# Q9STD3 (Calreticulin) in Chlamydomonas reinhardtii

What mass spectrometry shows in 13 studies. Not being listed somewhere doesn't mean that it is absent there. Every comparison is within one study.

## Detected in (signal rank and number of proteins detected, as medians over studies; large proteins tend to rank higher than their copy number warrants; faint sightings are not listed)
cultured cells | rank 230 of 2600 (11 studies, middle half 160 to 280)

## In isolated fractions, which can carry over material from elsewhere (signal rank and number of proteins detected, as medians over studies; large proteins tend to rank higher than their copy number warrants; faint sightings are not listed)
culture medium | rank 16 of 450 (1 study)
cultured cells, thylakoids | rank 600 of 2200 (1 study)

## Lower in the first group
very low CO2 (24 h) vs high CO2, in wild type [Chlamydomonas reinhardtii CC-4349 cells grown photoautotrophically]: 1.7× (n=6)